## Copper chelation with BCS in human SEM leukemia cells overexpressing alternative oxidase

Human SEM leukemia cells overexpressing alternative oxidase (AOX) were treated for 14 days with 50 uM of the copper chelator bathocuproinedisulfonic acid (BCS) or with vehicle. Copper loss impairs cytochrome c oxidase. AOX, an enzyme not normally found in mammals, reoxidizes ubiquinol directly with oxygen and so can substitute for complexes III and IV.

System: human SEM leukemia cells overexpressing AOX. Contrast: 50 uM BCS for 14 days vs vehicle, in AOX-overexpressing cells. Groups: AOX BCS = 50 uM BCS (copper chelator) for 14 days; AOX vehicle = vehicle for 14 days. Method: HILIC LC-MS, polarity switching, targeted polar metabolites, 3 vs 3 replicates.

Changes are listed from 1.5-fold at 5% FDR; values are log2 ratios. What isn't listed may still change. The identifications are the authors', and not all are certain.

Of 96 compounds compared, 12 were higher and 2 lower in “AOX BCS” than in “AOX vehicle”.

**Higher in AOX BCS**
compound,log2 ratio,replicates agreeing
Phosphoethanolamine,+2.3,3/3
Ureidosuccinic acid,+2.0,3/3
CDP-choline,+1.9,3/3
Sedoheptulose 7-phosphate,+1.5,3/3
IMP,+1.5,3/3
Glycerol 3-phosphate,+1.3,3/3
Dihydroorotic acid,+1.3,3/3
DHAP,+1.2,3/3
Glyceraldehyde 3-phosphate,+1.2,3/3
Fructose 6-phosphate or Glucose 1-phosphate,+1.1,3/3
3-Phosphoglyceric acid,+0.9,3/3
Phosphoenolpyruvic acid,+0.6,3/3

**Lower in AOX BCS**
name,log2 ratio,replicates agreeing
Cystathionine,-0.6,3/3
Aspartic acid,-0.6,3/3

Ureidosuccinic acid and dihydroorotic acid still rise, by about 4- and 2.4-fold. Aspartate falls by only about 1.5-fold, and no nucleoside triphosphate passes the test for change. Several glycolytic intermediates, from fructose 6-phosphate (or glucose 1-phosphate) to phosphoenolpyruvate, are modestly raised (1.5- to 2.3-fold), and phosphoethanolamine shows the largest rise, about 5-fold.